Trypanosoma cruzi Tc00.1047053509793.30 (Kinetoplast DNA-associated protein, putative)

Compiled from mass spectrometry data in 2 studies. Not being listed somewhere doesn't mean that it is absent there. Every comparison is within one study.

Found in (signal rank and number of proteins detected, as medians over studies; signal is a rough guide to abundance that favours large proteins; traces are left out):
* cultured cells (Trypanosoma cruzi with Rattus norvegicus)	#500 of 3100 (1 study)
* cultured cells	#830 of 2600 (2 studies, 270 to 1400)
* cultured cells	#980 of 1900 (1 study)

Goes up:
* amastigotes vs epimastigotes, in Trypanosoma cruzi Sylvio X10 amastigotes purified from infected H9-C2 cardiomyocyte cultures vs Trypanosoma cruzi Sylvio X10 epimastigotes from axenic culture: 3.6x (n=4)

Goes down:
* metacyclic trypomastigotes vs epimastigotes, in Trypanosoma cruzi Sylvio X10 metacyclic trypomastigotes purified from culture vs Trypanosoma cruzi Sylvio X10 epimastigotes from axenic culture: 2.8x (n=4)